Probable ATP-dependent RNA helicase DDX6 (DDX6), Macaca mulatta [H9FQP5]

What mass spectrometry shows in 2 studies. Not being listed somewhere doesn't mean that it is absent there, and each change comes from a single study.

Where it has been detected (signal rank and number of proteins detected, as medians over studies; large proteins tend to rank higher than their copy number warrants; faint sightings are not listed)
• thymus; #960 of 6800 (1 study)
• pituitary gland; #1100 of 7200 (1 study)
• hippocampus; #1200 of 5800 (1 study)
• spleen; #1400 of 6400 (1 study)
• supramarginal gyrus; #1500 of 6200 (1 study)
• primary visual cortex; #710 of 1200 (1 study)
• ileocecum; #1700 of 5300 (1 study)
• adrenal gland; #2000 of 7100 (1 study)
• frontal pole; #1800 of 6000 (1 study)
• kidney; #2400 of 5900 (1 study)